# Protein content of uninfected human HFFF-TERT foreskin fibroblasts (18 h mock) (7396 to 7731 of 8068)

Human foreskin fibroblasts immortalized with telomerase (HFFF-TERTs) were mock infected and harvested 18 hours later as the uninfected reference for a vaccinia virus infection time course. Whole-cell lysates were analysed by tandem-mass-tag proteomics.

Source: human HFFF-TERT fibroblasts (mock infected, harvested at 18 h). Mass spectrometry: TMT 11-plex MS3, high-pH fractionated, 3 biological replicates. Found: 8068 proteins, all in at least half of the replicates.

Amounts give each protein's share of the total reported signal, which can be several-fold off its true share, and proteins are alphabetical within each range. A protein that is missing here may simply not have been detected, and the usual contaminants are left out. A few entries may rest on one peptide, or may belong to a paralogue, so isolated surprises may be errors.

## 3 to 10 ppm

ABCD4
ABTB1
ACBD7
ACOT11
AGAP1
AIFM2
AKAP7
AKR1D1
AMBRA1
AMDHD2
AMMECR1L
ANKRD49
ANKS1B
AP1G2
APOBEC3F
APOBEC3G
APOE
ARSL
ARX
ASF1B
ATP10D
B3GAT3
BACE1
BBS2
BBS7
BCL6
BIRC5
BMPR1A
BNC2
BOK
BOLA1
BORCS7
BORCS8
BRCA2
C15orf39
C1GALT1
C1S
C6orf120
C8orf88
CA13
CA8
CACNA1C
CAMKMT
CASP8AP2
CASTOR2
CCDC18
CCDC71
CCDC77
CCDC85C
CCHCR1
CDCA7L
CDIPT
CDPF1
CDT1
CEBPD
CENPL
CEP63
CEPT1
CFAP418
CFLAR
CGRRF1
CHCHD5
CLDND1
CLGN
CNOT6
CNTRL
COMTD1
COQ3
COQ5
CP
CPEB4
CRADD
CRCP
CTDSP2
CYBA
DDX28
DEAF1
DENND4B
DERPC
DGLUCY
DHX35
DMAC2L
DMWD
DNAH7
DNASE1L1
DPF1
DPH6
DPM3
DPYSL4
DVL1
DXO
EDEM1
EEF1AKMT2
EEPD1
EFCAB14
EIF3C
EMC9
ENOSF1
ENTPD1
EPC2
ETS2
EVI2B
EVL
EXO1
FAM133A
FAM20A
FAM234B
FAM241A
FAM3A
FAM76A
FASTK
FBXL12
FBXL3
FBXW2
FDX2
FIBIN
FICD
FKTN
FMN1
FOXF1
FOXJ3
FRRS1
GAS2L3
GPAA1
GTF2A1
GXYLT1
HEMK2
HES1
HIF1A
HIVEP1
HMBOX1
HMCN1
HMGXB3
HOMER1
HSPBAP1
ICE2
IFITM3
IFT46
IFT70A
IL27RA
ILRUN
ING3
INO80B
INO80D
INPP5B
INTS6L
JAM2
JDP2
KAT5
KBTBD4
KIAA0513
KIAA1549
KITLG
KLF13
KLHDC2
KLHDC8B
KLHL12
KLHL9
KMT5B
KPTN
KYAT1
L1RE1
LAMA3
LRIG1
LTBP4
LYZ
MAFG
MALSU1
MAP3K6
MAU2
MCOLN1
MED10
METAP1D
MEX3C
MEX3D
MLLT10
MMS22L
MOSPD1
MPDU1
MRNIP
MROH2B
MRPL51
MRPS24
MSX2
MTBP
MTF1
MTFMT
MUL1
MYSM1
NDOR1
NDUFAB1
NDUFB1
NEDD9
NFIL3
NFKBIA
NFYA
NME4
NOMO1
NPRL3
NTAQ1
OSCP1
OSGEPL1
OTC
OTUD3
OXNAD1
PABPN1
PAMR1
PAN2
PCMTD1
PCNX1
PDK2
PDLIM3
PFKFB4
PHAF1
PHETA2
PIGB
PIGX
PLCD3
PLEKHA3
PLEKHF1
PLEKHJ1
PLSCR3
POLR1H
POLR3H
POMT2
PRR16
PRR5L
PTPMT1
PTRH1
PUS3
PXYLP1
PYURF
RAB20
RABGGTB
RAD51AP1
RAD54B
RAP2C
RASA4
REEP2
RFT1
RGL3
RGP1
RHBDD2
RHBDD3
RMI1
RNF11
RNF149
RPL22L1
RPUSD3
SAPCD2
SAT2
SCARA3
SDC3
SDHAF3
SELENON
SEMA3A
SENP2
SESN2
SETMAR
SEZ6L2
SHC4
SIKE1
SKIL
SLC25A29
SLC2A10
SLC35A1
SLC38A9
SLC6A6
SMPD2
SOD3
SOX13
SPATA33
SPNS1
SPRTN
SPRYD3
SRD5A3
STIL
SUPT20H
SUPT3H
SUV39H2
SYNGR1
TAB3
TAF11
TAF8
TASP1
TBC1D8
TBRG1
TERF1
TMEM131L
TMEM168
TMEM200A
TMEM205
TMEM223
TMEM260
TMUB1
TNFRSF10A
TNFRSF10B
TNFRSF12A
TRAK2
TRDMT1
TREX1
TRIM13
TRIM23
TRPC4AP
TSHZ3
TSPAN15
TSPAN4
TTC12
TUSC2
TWIST1
UBXN8
ULK1
UNC93B1
USP20
USP38
USP54
VEGFA
VGLL3
WDR73
WDTC1
XPA
YAF2
YBEY
YY1AP1
ZC3H6
ZCCHC7
ZDBF2
ZFTA
ZFYVE27
ZNF317
ZNF362
ZNF469
ZNF746
ZNF845
ZRSR2
ZSCAN18